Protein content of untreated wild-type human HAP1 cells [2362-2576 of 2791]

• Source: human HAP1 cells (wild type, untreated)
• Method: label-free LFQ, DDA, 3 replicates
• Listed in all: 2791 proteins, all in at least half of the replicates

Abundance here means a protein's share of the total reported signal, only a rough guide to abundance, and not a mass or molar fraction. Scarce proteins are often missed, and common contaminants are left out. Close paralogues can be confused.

• GALK2	16 ppm
• COL1A1	16 ppm
• LTV1	16 ppm
• NDC80	16 ppm
• HIGD2A	16 ppm
• DCTN3	16 ppm
• SCAMP1	16 ppm
• PTK2	16 ppm
• KLC2	16 ppm
• RFK	16 ppm
• GNL1	16 ppm
• ARRB2	16 ppm
• STK39	16 ppm
• WIPF3	16 ppm
• GMPPB	16 ppm
• COMMD9	16 ppm
• ACYP1	16 ppm
• INTS11	16 ppm
• RAB5B	16 ppm
• TRRAP	16 ppm
• RPRD1B	16 ppm
• ARFGAP3	16 ppm
• PTBP3	15 ppm
• ZC3H18	15 ppm
• TRIP6	15 ppm
• UBP1	15 ppm
• TRIM24	15 ppm
• LRRC1	15 ppm
• EMC8	15 ppm
• DCPS	15 ppm
• PTPN1	15 ppm
• HLTF	15 ppm
• AGFG1	15 ppm
• SERPINB1	15 ppm
• ACOT13	15 ppm
• MRPS7	15 ppm
• DPH6	15 ppm
• POMP	15 ppm
• KYAT3	15 ppm
• MZT2A/MZT2B	15 ppm
• FAR1	15 ppm
• UBE2E3	15 ppm
• DPYSL4	15 ppm
• NDUFB11	15 ppm
• VPS45	15 ppm
• TIMM9	15 ppm
• GPC1	15 ppm
• SRPK2	15 ppm
• ORC5	15 ppm
• C8orf33	15 ppm
• RNF214	15 ppm
• TBL1XR1	15 ppm
• MYD88	15 ppm
• LRSAM1	15 ppm
• PBRM1	15 ppm
• ALDH4A1	15 ppm
• PANK4	15 ppm
• PSME3IP1	15 ppm
• REXO4	15 ppm
• MAGT1	15 ppm
• DHCR7	15 ppm
• ARFIP1	15 ppm
• KRI1	15 ppm
• CHMP2A	15 ppm
• ECD	15 ppm
• BCLAF1	15 ppm
• MRPS30	15 ppm
• XPO4	14 ppm
• P3H1	14 ppm
• MPG	14 ppm
• WASF2	14 ppm
• RRP15	14 ppm
• OSBPL8	14 ppm
• ZC3H11A	14 ppm
• CCNB2	14 ppm
• PLCL2	14 ppm
• PPP1R2/PPP1R2B	14 ppm
• GOLPH3	14 ppm
• MRPL17	14 ppm
• AAR2	14 ppm
• SMYD3	14 ppm
• ABCF3	14 ppm
• CZIB	14 ppm
• NUF2	14 ppm
• POLR2D	14 ppm
• EPB41L5	14 ppm
• L3HYPDH	14 ppm
• TXNRD2	14 ppm
• NDUFV3	14 ppm
• AAMP	14 ppm
• MRPL41	14 ppm
• ROMO1	14 ppm
• TPM1	14 ppm
• GID8	14 ppm
• TTI2	14 ppm
• GGA1	14 ppm
• BLM	14 ppm
• BPHL	14 ppm
• STK24	14 ppm
• PPP4R1	14 ppm
• SMAD4	14 ppm
• INF2	14 ppm
• SRGAP2/SRGAP2B/SRGAP2C	14 ppm
• SENP3	14 ppm
• NAP1L5	13 ppm
• POLR3C	13 ppm
• COA7	13 ppm
• C19orf53	13 ppm
• TIMM10	13 ppm
• TOPBP1	13 ppm
• ARIH2	13 ppm
• SHPK	13 ppm
• WASHC4	13 ppm
• TTI1	13 ppm
• HINT2	13 ppm
• TRAPPC6B	13 ppm
• PRCC	13 ppm
• MTOR	13 ppm
• TOR1AIP1	13 ppm
• DPPA4	13 ppm
• KLHL13/KLHL9	13 ppm
• KIFC1	13 ppm
• U2AF1	13 ppm
• TNKS1BP1	13 ppm
• AKAP8L	13 ppm
• CLASP2	13 ppm
• ADPRS	13 ppm
• KGD4	13 ppm
• VPS16	13 ppm
• ZNF330	13 ppm
• KIF5C/KIF5A	13 ppm
• ASPH	13 ppm
• RBM12B	13 ppm
• MPHOSPH6	13 ppm
• GNL3L	13 ppm
• GPD1L	13 ppm
• CDC42BPB	13 ppm
• NELFB	13 ppm
• UBQLN4	13 ppm
• PNMA2	13 ppm
• VASP	12 ppm
• RP2	12 ppm
• WASHC5	12 ppm
• PNO1	12 ppm
• SNUPN	12 ppm
• TSEN34	12 ppm
• ACADVL	12 ppm
• TRIM33	12 ppm
• QTRT2	12 ppm
• WDR48	12 ppm
• CAP2	12 ppm
• MCAM	12 ppm
• TTF2	12 ppm
• YTHDF3	12 ppm
• GBA1	12 ppm
• PUDP	12 ppm
• ZNF280C	12 ppm
• PLGRKT	12 ppm
• NVL	12 ppm
• MRPL19	12 ppm
• CDKN2AIP	12 ppm
• PAK1IP1	12 ppm
• SNX9	12 ppm
• CASP6	12 ppm
• COMT	12 ppm
• DOCK7	12 ppm
• RBM15	12 ppm
• GTF3C5	12 ppm
• TAPBP	12 ppm
• PIAS1	12 ppm
• DDX52	12 ppm
• SKIC2	12 ppm
• CDC16	12 ppm
• NCAPD3	12 ppm
• CHRAC1	12 ppm
• MYO6	12 ppm
• AP1S1	12 ppm
• ANKRD17	12 ppm
• CISD2	12 ppm
• CDCA8	11 ppm
• TMEM109	11 ppm
• NPTN	11 ppm
• CHM	11 ppm
• CDK6	11 ppm
• DBR1	11 ppm
• RNASEH2A	11 ppm
• BRD3	11 ppm
• MEPCE	11 ppm
• GINS1	11 ppm
• WRNIP1	11 ppm
• TNS3	11 ppm
• TPRKB	11 ppm
• CHMP7	11 ppm
• EXOC8	11 ppm
• GTF2E2	11 ppm
• RAB5A	11 ppm
• TTC27	11 ppm
• NLE1	11 ppm
• BPNT2	11 ppm
• RBM27	11 ppm
• MCAT	11 ppm
• SPCS1	11 ppm
• SCML2	11 ppm
• IST1	11 ppm
• FOXK1	11 ppm
• CEP41	11 ppm
• DHTKD1	11 ppm
• NELFCD	11 ppm
• HPF1	11 ppm
• BRD4	11 ppm
• DDX49	11 ppm
• CSNK1D/CSNK1E	11 ppm
• GPRASP2	11 ppm
• AKT1S1	11 ppm
• XRCC1	11 ppm